## Escherichia coli Magnesium transport protein CorA (corA)

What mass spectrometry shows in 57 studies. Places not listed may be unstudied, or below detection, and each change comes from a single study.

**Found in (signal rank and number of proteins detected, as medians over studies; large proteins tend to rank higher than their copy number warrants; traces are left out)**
- cultured cells (Escherichia coli with Escherichia phage hildybeyeler): rank 800 of 2400 (1 study)
- cultured cells: rank 840 of 1900 (41 studies, middle half 630 to 1000)
- biofilm: rank 890 of 2100 (2 studies, 870 to 900)
- cultured cells (Escherichia coli with Escherichia virus T7): rank 1100 of 2700 (1 study)

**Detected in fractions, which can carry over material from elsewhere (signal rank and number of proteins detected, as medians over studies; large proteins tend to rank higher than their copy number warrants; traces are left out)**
- cultured cells, 30S ribosomal particles: rank 180 of 1000 (1 study)
- cultured cells, membrane vesicles, gradient fraction 4: rank 260 of 2000 (1 study)
- cultured cells, protein aggregates: rank 310 of 2400 (1 study)
- cultured cells, membrane vesicles, gradient fraction 5: rank 290 of 2000 (1 study)
- cultured cells, membrane vesicles, gradient fraction 3: rank 260 of 1600 (1 study)
- cultured cells, membrane vesicles, gradient fraction 2: rank 200 of 760 (1 study)
- cultured cells, 50S ribosomal particles: rank 240 of 860 (1 study)
- cultured cells, membranes: rank 330 of 1600 (2 studies, 210 to 440)
- cultured cells, membrane vesicles, gradient fraction 6: rank 360 of 2000 (1 study)
- cultured cells, insoluble fraction: rank 450 of 2000 (2 studies, 440 to 460)
- cultured cells, membrane vesicles, gradient fraction 7: rank 520 of 2000 (1 study)
- cultured cells, membrane vesicles, gradient fraction 11: rank 550 of 1900 (1 study)

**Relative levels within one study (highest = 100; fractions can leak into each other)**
- fractions of cultured cells: membrane vesicles, gradient fraction 4 100, membrane vesicles, gradient fraction 3 86, membrane vesicles, gradient fraction 5 81, membrane vesicles, gradient fraction 6 61, down to membrane vesicles 24
- fractions of cultured cells: Tris/SDS-soluble fraction 100, Tris/Triton X-100-soluble fraction 60

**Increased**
- Escherichia coli K-12 MG1655 cells | L31 deletion vs wild type | 1.8x (n=3)
- Escherichia coli W3110 Δrha cells carrying a rhamnose-inducible expression vector, grown in LB | periplasmic hGH production (DsbA signal peptide) vs empty vector | 2.8x (n=3)
- Escherichia coli W3110 Δrha cells carrying a rhamnose-inducible expression vector, grown in LB | periplasmic hGH production (Hbp signal peptide) vs empty vector | 2.9x (n=3)
- Escherichia coli W3110 Δrha cells carrying a rhamnose-inducible expression vector, grown in LB | periplasmic hGH production (OmpA signal peptide) vs empty vector | 3.6x (n=3)
- Escherichia coli W3110 Δrha cells carrying a rhamnose-inducible expression vector, grown in LB | periplasmic hGH production (PhoA signal peptide) vs empty vector | 2.3x (n=3)
- Escherichia coli K-12 MG1655 cultures | 5x rnpA49 amplification vs rnpA49 parent, both at 30 C | 1.3x (n=2)
- Escherichia coli ATCC 25922 cells grown in LB to early stationary phase | corramycin (0.125x MIC) vs DMSO | 1.7x (n=4)

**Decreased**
- Escherichia coli K-12 cells | editing-deficient IleRS vs wild-type IleRS, both with clpB deletion and norvaline added | 1.6x (n=4)
- Escherichia coli K-12 cells | norvaline added vs no addition, editing-deficient IleRS with clpB deletion | 1.7x (n=4)
- Escherichia coli K-12 cells | norvaline added vs no addition, editing-deficient IleRS | 1.6x (n=4)
- Escherichia coli K-12 MG1655 cells grown in Gutnick minimal medium and nitrogen-starved for 24 h | hfq deletion vs wild type | 1.5x (n=3)
- Escherichia coli K-12 cultures | reduced CM-AMP1 (sub-lethal) vs untreated | 2x (n=5)
- Escherichia coli BW25113 cells grown anaerobically in LB with nitrate | mnmA deletion vs wild type | 1.6x (n=3)
- engineered formatotrophic Escherichia coli K4 strains carrying the mevalonate pathway plasmid | evolved K4Me2 vs K4e parental strain, during mevalonate production | 1.7x (n=4)
- engineered E. coli strain MX203 cultures | 0.5 mM IPTG vs no IPTG, phaB plasmid | 2.1x (n=3)

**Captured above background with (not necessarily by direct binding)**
- anti-FLAG pull-downs from Escherichia coli K12 lysate with TEV elution | RpoB-SPA pull-down vs untagged K12 mock pull-down | 3.8x (n=3, technical repeats)
- anti-FLAG pull-downs of peptidisc-reconstituted membrane proteome from Escherichia coli K-12 cells | SecY-SPA pull-down vs control pull-down | 32x (n=3)

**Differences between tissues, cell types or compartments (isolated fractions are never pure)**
- Escherichia coli K-12 MG1655 cells grown in LB to early stationary phase | Tris/Triton X-100-soluble fraction vs Tris-soluble fraction | quantified only in Triton-soluble (n=3)
- Escherichia coli K-12 MG1655 cells grown in LB to early stationary phase | Tris/SDS-soluble fraction vs Tris-soluble fraction | quantified only in SDS-soluble (n=3)